## Oryctolagus cuniculus Ornithine--oxo-acid aminotransferase (OAT)

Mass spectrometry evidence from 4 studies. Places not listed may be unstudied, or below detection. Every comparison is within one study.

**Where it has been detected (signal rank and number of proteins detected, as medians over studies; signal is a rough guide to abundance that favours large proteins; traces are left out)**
liver (Oryctolagus cuniculus with Rabbit haemorrhagic disease virus)  no. 410 of 1200 (1 study)
liver  no. 500 of 800 (3 studies, 470 to 510)
heart left ventricle  no. 1800 of 4300 (1 study)